Armcx2 Armadillo repeat containing, X-linked 2 in Rattus norvegicus

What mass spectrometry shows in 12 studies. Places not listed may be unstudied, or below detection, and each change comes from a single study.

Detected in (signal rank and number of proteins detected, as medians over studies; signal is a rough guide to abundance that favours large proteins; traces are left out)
* cultured neuronal cells  rank 2200 of 6300 (1 study)
* PC12 cells  rank 1800 of 3600 (1 study)
* INS-1E cells  rank 3800 of 10000 (1 study)
* neurointermediate lobe of pituitary  rank 3500 of 7400 (2 studies, 3400 to 3600)
* Sertoli cells  rank 2900 of 4400 (1 study)
* INS-1 cells  rank 3400 of 5000 (1 study)
* cardiomyocytes  rank 3800 of 5500 (1 study)
* bone marrow mesenchymal stromal cells  rank 4800 of 7300 (1 study)
* frontal cortex  rank 4700 of 6700 (1 study)

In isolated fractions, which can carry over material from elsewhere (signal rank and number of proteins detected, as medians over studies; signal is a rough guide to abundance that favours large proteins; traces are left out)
* INS-1E cells, nucleus  rank 1700 of 9300 (1 study)
* INS-1E cells, membranes  rank 2300 of 9300 (1 study)

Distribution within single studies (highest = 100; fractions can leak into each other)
* fractions of INS-1E cells: nucleus 100, membranes 53, whole 26, cytoplasm 14

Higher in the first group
* Tbx18 transduction vs GFP transduction — neonatal rat ventricular myocytes in culture — 1.4× (n=5)

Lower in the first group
* 6 h after oleic acid vs before treatment — lung tissue of rats — 2× (n=3)

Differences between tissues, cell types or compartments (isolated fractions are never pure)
* cytoplasm vs total lysate — Rattus norvegicus INS-1E cells — 2.5× lower (n=3)
* membrane fraction vs total lysate — Rattus norvegicus INS-1E cells — 1.6× higher (n=3)
* nucleus vs total lysate — Rattus norvegicus INS-1E cells — 3.6× higher (n=3)